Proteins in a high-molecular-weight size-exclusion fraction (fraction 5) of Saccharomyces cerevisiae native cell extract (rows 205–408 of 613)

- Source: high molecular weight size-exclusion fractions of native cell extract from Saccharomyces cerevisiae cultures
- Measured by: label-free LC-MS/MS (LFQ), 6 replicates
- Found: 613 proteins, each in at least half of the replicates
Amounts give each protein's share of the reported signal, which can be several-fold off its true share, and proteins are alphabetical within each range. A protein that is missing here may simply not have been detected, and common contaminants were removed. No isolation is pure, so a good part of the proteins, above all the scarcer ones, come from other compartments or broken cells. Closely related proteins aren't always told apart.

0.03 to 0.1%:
- ALD5: annotated in: mitochondrion
- BRX1: annotated in: nucleus and nucleolus
- CCT2: annotated in: cytoplasm
- CCT3: annotated in: cytoplasm
- CCT6: annotated in: cytoplasm
- CHS5: annotated in: Golgi
- DBP10: annotated in: nucleus and nucleolus
- DBP9: annotated in: nucleus and nucleolus
- DPM1: annotated in: endoplasmic reticulum
- DRS1: annotated in: nucleus and nucleolus
- ECM33: annotated in: cell membrane and secreted
- FAA1: annotated in: lipid droplet and cell membrane
- FKS1: annotated in: mitochondrion and cell membrane
- FPR3: annotated in: nucleus and nucleolus
- GBP2: annotated in: cytoplasm and nucleus
- HMO1: annotated in: nucleus and nucleolus
- HYP2: annotated in: cytoplasm
- IMD2: annotated in: cytoplasm
- KAP123: annotated in: cytoplasm and nucleus
- KRE33: annotated in: nucleus and nucleolus
- KRS1: annotated in: cytoplasm
- LAT1: annotated in: mitochondrion
- LHP1: annotated in: nucleus
- LOC1: annotated in: nucleus and nucleolus
- LYS12: annotated in: mitochondrion
- MAE1: annotated in: mitochondrion
- MAP1: annotated in: cytoplasm
- MDN1: annotated in: nucleus and nucleolus
- MKT1: annotated in: cytoplasm and cytosol
- MSS116: annotated in: mitochondrion
- NEW1: annotated in: cytoplasm and nucleus
- NHP6A: annotated in: nucleus and chromosome
- NOC3: annotated in: nucleus and nucleolus
- NOG2: annotated in: nucleus and nucleolus
- NOP10: annotated in: nucleus and nucleolus
- NOP7: annotated in: nucleus and nucleolus
- NSA1: annotated in: nucleus and nucleolus
- NSR1: annotated in: nucleus and nucleolus
- PBP1: annotated in: cytoplasm and nucleus
- PBP4: annotated in: cytoplasm and nucleus
- RBG1: annotated in: cytoplasm
- RPC10: annotated in: nucleus and nucleolus
- RPC19: annotated in: nucleus and nucleolus
- RPF1: annotated in: nucleus and nucleolus
- RPF2: annotated in: nucleus and nucleolus
- RPL29: annotated in: cytoplasm
- RPL33B: annotated in: cytoplasm
- RPL9B: annotated in: cytoplasm
- RPP2B: annotated in: cytoplasm
- RPS30B/RPS30A: annotated in: cytoplasm
- RRB1: annotated in: nucleus
- RRP12: annotated in: cytoplasm and nucleus
- SAS10: annotated in: nucleus and nucleolus
- SBP1: annotated in: cytoplasm and nucleus
- SPB1: annotated in: nucleus and nucleolus
- SSA2: annotated in: cytoplasm and secreted
- SSC1: annotated in: mitochondrion
- SUI2: annotated in: cytoplasm and cytosol
- TCP1: annotated in: cytoplasm
- TIF5
- TMA46: annotated in: cytoplasm
- TOM70: annotated in: mitochondrion
- TRM1: annotated in: mitochondrion and nucleus
- TUB1: annotated in: cytoplasm and cytoskeleton
- UBP3
- USO1: annotated in: cytoplasm and cytoskeleton
- UTP13: annotated in: nucleus and nucleolus
- UTP15: annotated in: nucleus and nucleolus
- VMA2: annotated in: vacuole
- VPS1: annotated in: cytoplasm and cytoskeleton
- XRN1: annotated in: cytoplasm and perinuclear region
- YDJ1: annotated in: cytoplasm and perinuclear region
- YMR295C
- YPR148C: annotated in: cytoplasm

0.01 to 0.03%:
- ADH1/ADH2: annotated in: cytoplasm
- AFG2: annotated in: cytoplasm
- ARX1: annotated in: cytoplasm and nucleus
- BBC1: annotated in: cytoplasm and cytoskeleton
- BCH1: annotated in: Golgi
- BFR2: annotated in: nucleus and nucleolus
- BMS1: annotated in: cytoplasm and nucleus
- CCT4: annotated in: cytoplasm
- CDC10: annotated in: membrane and bud neck
- CDC12: annotated in: membrane and bud neck
- COP1: annotated in: cytoplasm and Golgi
- CYC1: annotated in: mitochondrion
- DBP7: annotated in: nucleus and nucleolus
- DEF1: annotated in: cytoplasm and nucleus
- DIP2: annotated in: nucleus and nucleolus
- EBP2: annotated in: nucleus and nucleolus
- EMG1: annotated in: nucleus and nucleolus
- ENP2: annotated in: nucleus and nucleolus
- ERG11: annotated in: endoplasmic reticulum
- ETR1: annotated in: mitochondrion
- FPR1: annotated in: cytoplasm and mitochondrion
- GAS1: annotated in: cell membrane and secreted
- GCN3: annotated in: cytoplasm and cytosol
- GFD1: annotated in: cytoplasm and nucleus
- GPM1: annotated in: cytoplasm and mitochondrion
- GUS1: annotated in: cytoplasm and mitochondrion
- HCA4: annotated in: nucleus and nucleolus
- HEM15: annotated in: mitochondrion
- HSP60: annotated in: mitochondrion
- HTZ1: annotated in: nucleus and chromosome
- IDH1: annotated in: mitochondrion
- ILV1: annotated in: mitochondrion
- IMP3: annotated in: nucleus and nucleolus
- INP53: annotated in: cytoplasm
- IPI3: annotated in: nucleus
- KRI1: annotated in: nucleus and nucleolus
- KRR1: annotated in: nucleus and nucleolus
- LPD1: annotated in: mitochondrion
- LSM5: annotated in: nucleus and nucleolus
- LSM6: annotated in: cytoplasm and nucleus
- LSP1: annotated in: cytoplasm and cell cortex
- MAK21: annotated in: nucleus and nucleolus
- MAK5: annotated in: nucleus and nucleolus
- MAP2: annotated in: cytoplasm
- MDH3: annotated in: peroxisome
- MGM101: annotated in: mitochondrion
- MPP10: annotated in: nucleus and nucleolus
- MRD1: annotated in: nucleus
- MRPL1: annotated in: mitochondrion
- MRPL13: annotated in: mitochondrion
- MRPL19: annotated in: mitochondrion
- MRPL3: annotated in: mitochondrion
- MRPL35: annotated in: mitochondrion
- MRPL40: annotated in: mitochondrion
- MRPL7: annotated in: mitochondrion
- MTC1: annotated in: cytoplasm and cytoplasmic vesicle
- MTR4: annotated in: nucleus
- NAN1: annotated in: nucleus and nucleolus
- NAT1: annotated in: cytoplasm
- NHP2: annotated in: nucleus and nucleolus
- NOC2: annotated in: nucleus and nucleolus
- NOP13: annotated in: nucleus and nucleolus
- PDX1: annotated in: mitochondrion
- PEP1: annotated in: Golgi and prevacuolar compartment membrane
- PET9: annotated in: mitochondrion
- PGK1: annotated in: cytoplasm and mitochondrion
- POL5: annotated in: nucleus and nucleolus
- POR1: annotated in: mitochondrion
- PRP19: annotated in: nucleus
- PRP43: annotated in: nucleus
- PST2: annotated in: secreted
- PUF6: annotated in: bud tip and nucleus
- PWP1
- RAP1: annotated in: nucleus and chromosome
- RCM1: annotated in: nucleus and nucleolus
- RFA1: annotated in: nucleus
- RFC2: annotated in: nucleus
- RFC3: annotated in: nucleus
- RIX1: annotated in: nucleus
- RLP24: annotated in: cytoplasm and nucleus
- RPA34: annotated in: nucleus and nucleolus
- RPA49: annotated in: nucleus and nucleolus
- RPB2: annotated in: nucleus
- RPB5: annotated in: nucleus
- RPB8: annotated in: nucleus
- RPL36A: annotated in: cytoplasm
- RPL39: annotated in: cytoplasm
- RPL40B/RPL40A: annotated in: cytoplasm and nucleus
- RPN9
- RPO21: annotated in: nucleus
- RPO31: annotated in: nucleus
- RPT1: annotated in: cytoplasm and nucleus
- RPT2: annotated in: cytoplasm and nucleus
- RPT3: annotated in: cytoplasm and nucleus
- RPT5: annotated in: cytoplasm and nucleus
- RPT6: annotated in: cytoplasm and nucleus
- RRP14: annotated in: nucleus and nucleolus
- RRP9: annotated in: nucleus and nucleolus
- RSC8: annotated in: nucleus
- RVS161: annotated in: cytoplasm and cytoskeleton
- RVS167: annotated in: cytoplasm and cytoskeleton
- SDA1: annotated in: nucleus and nucleolus
- SIS1: annotated in: cytoplasm and nucleus
- SKI3: annotated in: cytoplasm and nucleus
- SLK19: annotated in: chromosome and centromere
- SMC3: annotated in: nucleus and chromosome
- SOF1: annotated in: nucleus and nucleolus
- SSD1
- SSF1/SSF2: annotated in: nucleus and nucleolus
- SUB1: annotated in: nucleus
- TAF5: annotated in: nucleus
- TDH2/TDH1: annotated in: cytoplasm
- TEF4: annotated in: cytoplasm
- TIF4632: annotated in: cytoplasm
- TMA108: annotated in: cytoplasm
- TRA1: annotated in: nucleus
- TUB3: annotated in: cytoplasm and cytoskeleton
- UTP10: annotated in: nucleus and nucleolus
- UTP18: annotated in: nucleus and nucleolus
- UTP22: annotated in: nucleus and nucleolus
- UTP23: annotated in: mitochondrion and nucleus
- UTP4: annotated in: nucleus and nucleolus
- UTP8: annotated in: nucleus and nucleolus
- UTP9: annotated in: nucleus and nucleolus
- VMA1: annotated in: vacuole
- VPH1: annotated in: vacuole
- YHB1: annotated in: cytoplasm
- YLR419W: annotated in: cytoplasm
- YML6: annotated in: mitochondrion
- YOP1: annotated in: endoplasmic reticulum and Golgi